## Neurospora crassa D-lactate dehydrogenase (NCU00904)

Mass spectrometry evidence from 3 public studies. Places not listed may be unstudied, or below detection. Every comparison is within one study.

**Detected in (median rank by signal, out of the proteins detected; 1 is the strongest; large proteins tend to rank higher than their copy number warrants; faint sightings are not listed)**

* mycelium | #430 of 3600 (1 study)
* conidia | #970 of 3600 (1 study)
* cultured cells | #940 of 3200 (2 studies, 920 to 950)